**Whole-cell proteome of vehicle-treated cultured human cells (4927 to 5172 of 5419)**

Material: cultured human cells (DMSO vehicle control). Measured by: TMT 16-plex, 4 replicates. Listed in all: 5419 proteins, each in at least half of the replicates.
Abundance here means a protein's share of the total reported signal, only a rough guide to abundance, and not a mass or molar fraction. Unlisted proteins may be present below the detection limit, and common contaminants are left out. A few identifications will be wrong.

RB1CC1 RB1-inducible coiled-coil protein 1 — 3.1 ppm
SMC5 Structural maintenance of chromosomes protein 5 — 3.1 ppm
LRRC20 Leucine-rich repeat-containing protein 20 — 3.1 ppm
AKT3 RAC-gamma serine/threonine-protein kinase — 3.1 ppm
TRAF3IP1 TRAF3-interacting protein 1 — 3.1 ppm
SLC39A11 Zinc transporter ZIP11 — 3.1 ppm
NCOR1 Nuclear receptor corepressor 1 — 3.1 ppm
DTNA Dystrobrevin alpha — 3.1 ppm
SPOUT1 28S rRNA (uridine-N(3))-methyltransferase — 3.1 ppm
BROX BRO1 domain-containing protein BROX — 3.1 ppm
NT5C 5'(3')-deoxyribonucleotidase, cytosolic type — 3.1 ppm
CDC16 Cell division cycle protein 16 homolog — 3.1 ppm
LPCAT3 Lysophospholipid acyltransferase 5 — 3.1 ppm
BIRC2 Baculoviral IAP repeat-containing protein 2 — 3.1 ppm
TDRD3 Tudor domain-containing protein 3 — 3.1 ppm
ABCC5 ATP-binding cassette sub-family C member 5 — 3.1 ppm
DHX33 ATP-dependent RNA helicase DHX33 — 3.1 ppm
PSMB10 Proteasome subunit beta type-10 — 3 ppm
NTPCR Cancer-related nucleoside-triphosphatase — 3 ppm
ZMIZ1 Zinc finger MIZ domain-containing protein 1 — 3 ppm
SORL1 Sortilin-related receptor — 3 ppm
STK11IP Serine/threonine-protein kinase 11-interacting protein — 3 ppm
SLC38A10 Solute carrier family 38 member 10 — 3 ppm
RAD1 Cell cycle checkpoint protein RAD1 — 3 ppm
GSDMA Gasdermin-A — 3 ppm
SNX17 Sorting nexin-17 — 3 ppm
PGGT1B Geranylgeranyl transferase type-1 subunit beta — 3 ppm
MXRA7 Matrix-remodeling-associated protein 7 — 3 ppm
SLITRK1 SLIT and NTRK-like protein 1 — 3 ppm
ZNF706 Zinc finger protein 706 — 3 ppm
ABCG2 Broad substrate specificity ATP-binding cassette transporter ABCG2 — 3 ppm
AGPAT4 1-acyl-sn-glycerol-3-phosphate acyltransferase delta — 3 ppm
BNIP2 BCL2/adenovirus E1B 19 kDa protein-interacting protein 2 — 3 ppm
NEGR1 Neuronal growth regulator 1 — 3 ppm
DECR2 Peroxisomal 2,4-dienoyl-CoA reductase [(3E)-enoyl-CoA-producing] — 3 ppm
TIMM23 Mitochondrial import inner membrane translocase subunit Tim23 — 3 ppm
IGLL5 Immunoglobulin lambda-like polypeptide 5 — 3 ppm
WIPI1 WD repeat domain phosphoinositide-interacting protein 1 — 2.9 ppm
MIB1 E3 ubiquitin-protein ligase MIB1 — 2.9 ppm
CORO2A Coronin-2A — 2.9 ppm
NOPCHAP1 NOP protein chaperone 1 — 2.9 ppm
DTX3L E3 ubiquitin-protein ligase DTX3L — 2.9 ppm
PPP1R37 Protein phosphatase 1 regulatory subunit 37 — 2.9 ppm
HPS3 BLOC-2 complex member HPS3 — 2.9 ppm
METTL2A tRNA N(3)-cytidine methyltransferase METTL2A — 2.9 ppm
SH3D19 SH3 domain-containing protein 19 — 2.9 ppm
RIOK3 Serine/threonine-protein kinase RIO3 — 2.9 ppm
CRYBG3 Very large A-kinase anchor protein — 2.9 ppm
TSC22D1 TSC22 domain family protein 1 — 2.9 ppm
VCPIP1 Deubiquitinating protein VCPIP1 — 2.9 ppm
LTBP2 Latent-transforming growth factor beta-binding protein 2 — 2.9 ppm
CROT Peroxisomal carnitine O-octanoyltransferase — 2.9 ppm
SRFBP1 Serum response factor-binding protein 1 — 2.9 ppm
MED12 Mediator of RNA polymerase II transcription subunit 12 — 2.9 ppm
LRP5 Low-density lipoprotein receptor-related protein 5 — 2.9 ppm
NRSN2 Neurensin-2 — 2.9 ppm
MOCOS Molybdenum cofactor sulfurase — 2.8 ppm
DHRS4 Dehydrogenase/reductase SDR family member 4 — 2.8 ppm
ZNF148 Zinc finger protein 148 — 2.8 ppm
DNAJC14 DnaJ homolog subfamily C member 14 — 2.8 ppm
CTSO Cathepsin O — 2.8 ppm
ACAD11 Acyl-CoA dehydrogenase family member 11 — 2.8 ppm
ZFYVE1 Zinc finger FYVE domain-containing protein 1 — 2.8 ppm
TERF2 Telomeric repeat-binding factor 2 — 2.8 ppm
YTHDC2 3'-5' RNA helicase YTHDC2 — 2.8 ppm
DOCK5 Dedicator of cytokinesis protein 5 — 2.8 ppm
NVL Nuclear valosin-containing protein-like — 2.8 ppm
BMPR2 Bone morphogenetic protein receptor type-2 — 2.8 ppm
SDHAF2 Succinate dehydrogenase assembly factor 2, mitochondrial — 2.8 ppm
SLC7A6OS Probable RNA polymerase II nuclear localization protein SLC7A6OS — 2.8 ppm
KIF16B Kinesin-like protein KIF16B — 2.8 ppm
POLE4 DNA polymerase epsilon subunit 4 — 2.7 ppm
CHCHD2 Coiled-coil-helix-coiled-coil-helix domain-containing protein 2 — 2.7 ppm
EFL1 Elongation factor-like GTPase 1 — 2.7 ppm
CLN5 Bis(monoacylglycero)phosphate synthase CLN5 — 2.7 ppm
ERCC1 DNA excision repair protein ERCC-1 — 2.7 ppm
NAA50 N-alpha-acetyltransferase 50 — 2.7 ppm
CACUL1 CDK2-associated and cullin domain-containing protein 1 — 2.7 ppm
TLE4 Transducin-like enhancer protein 4 — 2.7 ppm
POLR3C DNA-directed RNA polymerase III subunit RPC3 — 2.7 ppm
PSME3IP1 PSME3-interacting protein — 2.7 ppm
TDP1 Tyrosyl-DNA phosphodiesterase 1 — 2.7 ppm
PNPLA4 Patatin-like phospholipase domain-containing protein 4 — 2.7 ppm
LONP2 Lon protease homolog 2, peroxisomal — 2.7 ppm
MOCS1 Molybdenum cofactor biosynthesis protein 1 — 2.7 ppm
TNFRSF12A Tumor necrosis factor receptor superfamily member 12A — 2.7 ppm
RMI1 RecQ-mediated genome instability protein 1 — 2.7 ppm
PANK4 4'-phosphopantetheine phosphatase — 2.7 ppm
LRIG2 Leucine-rich repeats and immunoglobulin-like domains protein 2 — 2.7 ppm
ATP13A3 Polyamine-transporting ATPase 13A3 — 2.7 ppm
TRAPPC10 Trafficking protein particle complex subunit 10 — 2.6 ppm
LZTS2 Leucine zipper putative tumor suppressor 2 — 2.6 ppm
DOHH Deoxyhypusine hydroxylase — 2.6 ppm
MRPL41 Large ribosomal subunit protein mL41 — 2.6 ppm
TAPT1 Transmembrane anterior posterior transformation protein 1 homolog — 2.6 ppm
TRAPPC9 Trafficking protein particle complex subunit 9 — 2.6 ppm
SCRN3 Secernin-3 — 2.6 ppm
MMGT1 ER membrane protein complex subunit 5 — 2.6 ppm
TRIM5 Tripartite motif-containing protein 5 — 2.6 ppm
GATD1 Glutamine amidotransferase-like class 1 domain-containing protein 1 — 2.6 ppm
NGRN Neugrin — 2.6 ppm
SVIP Small VCP/p97-interacting protein — 2.6 ppm
FGFRL1 Fibroblast growth factor receptor-like 1 — 2.6 ppm
NSL1 Kinetochore-associated protein NSL1 homolog — 2.6 ppm
TXNDC15 Thioredoxin domain-containing protein 15 — 2.6 ppm
LEO1 RNA polymerase-associated protein LEO1 — 2.6 ppm
KDM3A Lysine-specific demethylase 3A — 2.6 ppm
LRP2 Low-density lipoprotein receptor-related protein 2 — 2.6 ppm
CYLD Ubiquitin carboxyl-terminal hydrolase CYLD — 2.6 ppm
NPEPL1 Probable aminopeptidase NPEPL1 — 2.5 ppm
RPE Ribulose-phosphate 3-epimerase — 2.5 ppm
VPS37C Vacuolar protein sorting-associated protein 37C — 2.5 ppm
RC3H1 Roquin-1 — 2.5 ppm
ACP5 Tartrate-resistant acid phosphatase type 5 — 2.5 ppm
SEC24B Protein transport protein Sec24B — 2.5 ppm
ABHD17B Alpha/beta hydrolase domain-containing protein 17B — 2.5 ppm
SYAP1 Synapse-associated protein 1 — 2.5 ppm
MAGI1 Membrane-associated guanylate kinase, WW and PDZ domain-containing protein 1 — 2.5 ppm
PHYHD1 Phytanoyl-CoA dioxygenase domain-containing protein 1 — 2.5 ppm
SGCB Beta-sarcoglycan — 2.5 ppm
SYNRG Synergin gamma — 2.5 ppm
SH3BGRL2 SH3 domain-binding glutamic acid-rich-like protein 2 — 2.5 ppm
LMTK2 Serine/threonine-protein kinase LMTK2 — 2.5 ppm
CBX8 Chromobox protein homolog 8 — 2.5 ppm
MATN3 Matrilin-3 — 2.5 ppm
OTUB2 Ubiquitin thioesterase OTUB2 — 2.5 ppm
PEX26 Peroxisome assembly protein 26 — 2.5 ppm
IGFBP6 Insulin-like growth factor-binding protein 6 — 2.5 ppm
WDSUB1 WD repeat, SAM and U-box domain-containing protein 1 — 2.5 ppm
CAAP1 Caspase activity and apoptosis inhibitor 1 — 2.5 ppm
ELL RNA polymerase II elongation factor ELL — 2.5 ppm
RAB11FIP2 Rab11 family-interacting protein 2 — 2.5 ppm
SUGP1 SURP and G-patch domain-containing protein 1 — 2.4 ppm
ABCC3 ATP-binding cassette sub-family C member 3 — 2.4 ppm
SRR Serine racemase — 2.4 ppm
SLC27A3 Long-chain fatty acid transport protein 3 — 2.4 ppm
BECN1 Beclin-1 — 2.4 ppm
TOR3A Torsin-3A — 2.4 ppm
STK39 STE20/SPS1-related proline-alanine-rich protein kinase — 2.4 ppm
MOSPD1 Motile sperm domain-containing protein 1 — 2.4 ppm
CHD9 Chromodomain-helicase-DNA-binding protein 9 — 2.4 ppm
UBA7 Ubiquitin-like modifier-activating enzyme 7 — 2.4 ppm
MUL1 Mitochondrial ubiquitin ligase activator of NFKB 1 — 2.4 ppm
ATP6V1H V-type proton ATPase subunit H — 2.4 ppm
PI4K2B Phosphatidylinositol 4-kinase type 2-beta — 2.4 ppm
ATOX1 Copper transport protein ATOX1 — 2.4 ppm
LRRN1 Leucine-rich repeat neuronal protein 1 — 2.4 ppm
DDB2 DNA damage-binding protein 2 — 2.4 ppm
MOCS3 Adenylyltransferase and sulfurtransferase MOCS3 — 2.4 ppm
PCDHGB2 Protocadherin gamma-B2 — 2.3 ppm
LIPA Lysosomal acid lipase/cholesteryl ester hydrolase — 2.3 ppm
BACH1 Transcription regulator protein BACH1 — 2.3 ppm
FYTTD1 UAP56-interacting factor — 2.3 ppm
TFCP2 Alpha-globin transcription factor CP2 — 2.3 ppm
LRSAM1 E3 ubiquitin-protein ligase LRSAM1 — 2.3 ppm
PDXP Chronophin — 2.3 ppm
PPP2R5D Serine/threonine-protein phosphatase 2A 56 kDa regulatory subunit delta isoform — 2.3 ppm
SGO1 Shugoshin 1 — 2.3 ppm
RBMS1 RNA-binding motif, single-stranded-interacting protein 1 — 2.3 ppm
WWP2 NEDD4-like E3 ubiquitin-protein ligase WWP2 — 2.3 ppm
DENND10P1 Putative DENN domain-containing protein 10 B — 2.3 ppm
TMCC1 Transmembrane and coiled-coil domains protein 1 — 2.3 ppm
MED30 Mediator of RNA polymerase II transcription subunit 30 — 2.3 ppm
SNF8 Vacuolar-sorting protein SNF8 — 2.3 ppm
PFKFB3 6-phosphofructo-2-kinase/fructose-2,6-bisphosphatase 3 — 2.3 ppm
COX11 Cytochrome c oxidase assembly protein COX11, mitochondrial — 2.3 ppm
MAP3K7 Mitogen-activated protein kinase kinase kinase 7 — 2.3 ppm
BUB1B Mitotic checkpoint serine/threonine-protein kinase BUB1 beta — 2.3 ppm
IGF1R Insulin-like growth factor 1 receptor — 2.3 ppm
ZNF24 Zinc finger protein 24 — 2.3 ppm
NDUFAF7 Protein arginine methyltransferase NDUFAF7, mitochondrial — 2.3 ppm
C2CD2L Phospholipid transfer protein C2CD2L — 2.3 ppm
MALT1 Mucosa-associated lymphoid tissue lymphoma translocation protein 1 — 2.3 ppm
ZC3HAV1L Zinc finger CCCH-type antiviral protein 1-like — 2.3 ppm
SDC2 Syndecan-2 — 2.2 ppm
PMM1 Phosphomannomutase 1 — 2.2 ppm
ABCB9 ABC-type oligopeptide transporter ABCB9 — 2.2 ppm
CUSTOS Protein CUSTOS — 2.2 ppm
PIK3CD Phosphatidylinositol 4,5-bisphosphate 3-kinase catalytic subunit delta isoform — 2.2 ppm
N4BP1 NEDD4-binding protein 1 — 2.2 ppm
SIPA1 Signal-induced proliferation-associated protein 1 — 2.2 ppm
HDDC3 Guanosine-3',5'-bis(diphosphate) 3'-pyrophosphohydrolase MESH1 — 2.2 ppm
RANGRF Ran guanine nucleotide release factor — 2.2 ppm
FBXL17 F-box/LRR-repeat protein 17 — 2.2 ppm
RBM33 RNA-binding protein 33 — 2.2 ppm
MYD88 Myeloid differentiation primary response protein MyD88 — 2.2 ppm
AZGP1 Zinc-alpha-2-glycoprotein — 2.2 ppm
CACTIN Splicing factor Cactin — 2.2 ppm
BMPER BMP-binding endothelial regulator protein — 2.2 ppm
PNPO Pyridoxine-5'-phosphate oxidase — 2.2 ppm
CRBN Protein cereblon — 2.2 ppm
PUS3 tRNA pseudouridine(38/39) synthase — 2.2 ppm
C1orf198 Uncharacterized protein C1orf198 — 2.2 ppm
NAT1 Arylamine N-acetyltransferase 1 — 2.2 ppm
SLAMF7 SLAM family member 7 — 2.2 ppm
ATE1 Arginyl-tRNA--protein transferase 1 — 2.2 ppm
ST3GAL1 CMP-N-acetylneuraminate-beta-galactosamide-alpha-2,3-sialyltransferase 1 — 2.2 ppm
CDK5RAP2 CDK5 regulatory subunit-associated protein 2 — 2.1 ppm
JPT2 Jupiter microtubule associated homolog 2 — 2.1 ppm
CDH12 Cadherin-12 — 2.1 ppm
CHMP4A Charged multivesicular body protein 4a — 2.1 ppm
KIAA1143 Uncharacterized protein KIAA1143 — 2.1 ppm
MIS12 Protein MIS12 homolog — 2.1 ppm
RNF123 E3 ubiquitin-protein ligase RNF123 — 2.1 ppm
CYP2S1 Cytochrome P450 2S1 — 2.1 ppm
TRAF7 E3 ubiquitin-protein ligase TRAF7 — 2.1 ppm
COG7 Conserved oligomeric Golgi complex subunit 7 — 2.1 ppm
PHAX Phosphorylated adapter RNA export protein — 2.1 ppm
MRPS24 Small ribosomal subunit protein uS3m — 2.1 ppm
DMBT1 Scavenger receptor cysteine-rich domain-containing protein DMBT1 — 2.1 ppm
AKAP17A A-kinase anchor protein 17A — 2.1 ppm
LAMTOR4 Ragulator complex protein LAMTOR4 — 2.1 ppm
SNX14 Sorting nexin-14 — 2.1 ppm
OASL 2'-5'-oligoadenylate synthase-like protein — 2.1 ppm
QSER1 Glutamine and serine-rich protein 1 — 2.1 ppm
OSBPL2 Oxysterol-binding protein-related protein 2 — 2.1 ppm
CDH1 Cadherin-1 — 2.1 ppm
ENGASE Cytosolic endo-beta-N-acetylglucosaminidase — 2 ppm
BOLA2 BolA-like protein 2 — 2 ppm
BCAS3 BCAS3 microtubule associated cell migration factor — 2 ppm
KIAA1191 Putative monooxygenase p33MONOX — 2 ppm
SUMF1 Formylglycine-generating enzyme — 2 ppm
SP1 Transcription factor Sp1 — 2 ppm
ZGPAT Zinc finger CCCH-type with G patch domain-containing protein — 2 ppm
LY75 Lymphocyte antigen 75 — 2 ppm
TRMT1L tRNA (guanine(27)-N(2))-dimethyltransferase — 2 ppm
PLAAT3 Phospholipase A and acyltransferase 3 — 2 ppm
DCAF13 DDB1- and CUL4-associated factor 13 — 2 ppm
NSMCE4A Non-structural maintenance of chromosomes element 4 homolog A — 2 ppm
PGPEP1 Pyroglutamyl-peptidase 1 — 2 ppm
NUBP1 Cytosolic Fe-S cluster assembly factor NUBP1 — 2 ppm
GYS1 Glycogen [starch] synthase, muscle — 2 ppm
TMEM185B Transmembrane protein 185B — 2 ppm
PRR11 Proline-rich protein 11 — 2 ppm
CGRRF1 Cell growth regulator with RING finger domain protein 1 — 2 ppm
VRK2 Serine/threonine-protein kinase VRK2 — 2 ppm
DPCD Protein DPCD — 2 ppm
ATM Serine-protein kinase ATM — 2 ppm
PRPF39 Pre-mRNA-processing factor 39 — 2 ppm
SPAG5 Sperm-associated antigen 5 — 1.9 ppm
PARP14 Protein mono-ADP-ribosyltransferase PARP14 — 1.9 ppm
COQ8B Atypical kinase COQ8B, mitochondrial — 1.9 ppm
PSG9 Pregnancy-specific beta-1-glycoprotein 9 — 1.9 ppm
PISD Phosphatidylserine decarboxylase proenzyme, mitochondrial — 1.9 ppm
RAB11FIP5 Rab11 family-interacting protein 5 — 1.9 ppm
WAC WW domain-containing adapter protein with coiled-coil — 1.9 ppm